ATP5A1W – ATP synthase subunit alpha in Gallus gallus [A0A1D5PJG9]

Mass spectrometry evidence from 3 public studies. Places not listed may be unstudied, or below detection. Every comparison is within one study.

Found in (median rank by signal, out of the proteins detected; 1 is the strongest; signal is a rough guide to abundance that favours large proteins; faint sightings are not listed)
- chondrogenic micromass culture — #25 of 5900 (1 study)
- midbrain — #26 of 5800 (1 study)
- bursa of Fabricius (Gallus gallus with Reticuloendotheliosis virus) — #840 of 5600 (1 study)

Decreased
- chondrogenic micromass cultures from chicken embryonic limb bud chondroprogenitor cells | day 15 vs day 1 of chondrogenic culture | 1.9× (n=3)
- chondrogenic micromass cultures from chicken embryonic limb bud chondroprogenitor cells | day 6 vs day 1 of chondrogenic culture | 2.2× (n=3)